Cytochrome c oxidase subunit (COX6B) in Drosophila melanogaster [Q9VWD1]

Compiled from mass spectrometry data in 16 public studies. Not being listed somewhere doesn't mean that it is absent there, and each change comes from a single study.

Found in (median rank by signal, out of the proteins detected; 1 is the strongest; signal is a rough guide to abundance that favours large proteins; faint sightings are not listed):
- whole body: no. 64 of 4300 (2 studies, 46 to 82)
- prepupa: no. 150 of 6900 (1 study)
- larva: no. 140 of 5100 (2 studies, 78 to 210)
- flight muscle: no. 190 of 2200 (1 study)
- head: no. 340 of 5300 (3 studies, 120 to 490)
- testis: no. 760 of 5700 (1 study)
- midgut: no. 560 of 1900 (2 studies, 450 to 660)
- embryo: no. 930 of 1600 (1 study)

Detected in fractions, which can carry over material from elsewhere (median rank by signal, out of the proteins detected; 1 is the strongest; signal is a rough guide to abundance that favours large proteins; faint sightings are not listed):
- brain, mitochondria: no. 110 of 2000 (1 study)
- embryo, nucleus: no. 180 of 3600 (1 study)
- Kc167 cells, nucleus: no. 210 of 3600 (1 study)

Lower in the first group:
- fat body of third instar Drosophila melanogaster larvae | POLγ exonuclease-deficient mtDNA mutator vs tamas wild-type control | 1.6x (n=4)
- dissected guts of adult male Drosophila melanogaster | P. entomophila infection (16 h) vs uninfected | 1.8x (n=5)
- dissected guts of adult female Drosophila melanogaster | P. entomophila infection (16 h) vs uninfected | 4.1x (n=5)
- indirect flight muscles of adult Drosophila melanogaster | salm knockdown vs wild type | 2.4x (n=2)
- whole third instar Drosophila melanogaster larvae | POLγ exonuclease-deficient mtDNA mutator vs tamas wild-type control | 2.7x (n=4)
- midguts of w1118 Drosophila melanogaster animals | 0 h RPF vs -4 h RPF | 1.6x (n=4)

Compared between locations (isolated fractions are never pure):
- Drosophila melanogaster | jump muscle vs flight muscle | 6.3x lower (n=2)